# ERGIC1 – Endoplasmic reticulum-Golgi intermediate compartment protein in Felis catus

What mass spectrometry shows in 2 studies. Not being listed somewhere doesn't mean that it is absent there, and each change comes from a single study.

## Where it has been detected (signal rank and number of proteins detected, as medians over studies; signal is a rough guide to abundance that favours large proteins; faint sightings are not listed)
• renal medulla | #1100 of 2400 (1 study)
• oocytes | #1300 of 3200 (1 study)
• renal cortex | #1200 of 2600 (1 study)